Title: Voltage-dependent N-type calcium channel subunit alpha-1B (CACNA1B), Homo sapiens

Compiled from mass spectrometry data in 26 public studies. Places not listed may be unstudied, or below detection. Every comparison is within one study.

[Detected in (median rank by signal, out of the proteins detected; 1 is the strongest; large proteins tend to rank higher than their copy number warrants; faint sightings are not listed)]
prefrontal cortex: rank 1800 of 8500 (1 study)
CA1 region of hippocampus: rank 1400 of 5300 (1 study)
perirhinal cortex: rank 1500 of 4900 (1 study)
A549 cells (Homo sapiens with Influenza B virus): rank 1600 of 5300 (1 study)
OE19 cells: rank 1300 of 3200 (1 study)
hippocampus: rank 1900 of 4700 (2 studies, 1600 to 2200)
motor cortex: rank 1600 of 3000 (1 study)
entorhinal cortex: rank 2100 of 4800 (1 study)
cerebellum: rank 2300 of 3900 (1 study)
white matter: rank 3300 of 6900 (1 study)
substantia nigra: rank 2900 of 5000 (2 studies, 2700 to 3100)
dentate gyrus: rank 2900 of 4900 (1 study)
induced neurons: rank 4000 of 8000 (2 studies, 3900 to 4000)
cerebral cortex: rank 3400 of 5600 (3 studies, 2600 to 3500)
iPSC-derived neurons: rank 4300 of 7600 (2 studies, 3900 to 4600)
frontal cortex: rank 3700 of 5500 (2 studies, 2600 to 4800)
melanoma: rank 4900 of 7300 (1 study)

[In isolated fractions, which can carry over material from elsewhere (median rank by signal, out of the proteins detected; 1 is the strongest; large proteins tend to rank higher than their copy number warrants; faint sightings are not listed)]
angular gyrus, sarkosyl-insoluble fraction: rank 1200 of 7500 (1 study)

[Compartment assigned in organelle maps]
plasma membrane: iNeurons

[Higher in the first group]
Ngn2-induced neurons (18 days) vs hiPSCs — human hiPSC-derived Ngn2-induced neurons vs human hiPSCs — 53× (n=2)
day 7 of neuronal induction vs undifferentiated iPSCs — human iPSC-derived cells carrying doxycycline-inducible NGN2, cultured feeder-free — quantified only in Day 7 neurons (n=3)
day 14 of neuronal induction vs undifferentiated iPSCs — human iPSC-derived cells carrying doxycycline-inducible NGN2, cultured feeder-free — quantified only in Day 14 neurons (n=3)
day 3 of neuronal differentiation vs undifferentiated iPSCs — human KOLF2.1J iPSCs differentiated into neurons in culture — quantified only in day 3 (n=5)
day 7 of neuronal differentiation vs undifferentiated iPSCs — human KOLF2.1J iPSCs differentiated into neurons in culture — quantified only in day 7 (n=5)
day 10 of neuronal differentiation vs undifferentiated iPSCs — human KOLF2.1J iPSCs differentiated into neurons in culture — quantified only in day 10 (n=5)
day 14 of neuronal differentiation vs undifferentiated iPSCs — human KOLF2.1J iPSCs differentiated into neurons in culture — quantified only in day 14 (n=5); this study has 2 more such comparisons
ALKAL2 with lorlatinib vs ALKAL2 alone, 24 h — human NB1 neuroblastoma cells — 1.4× (n=2)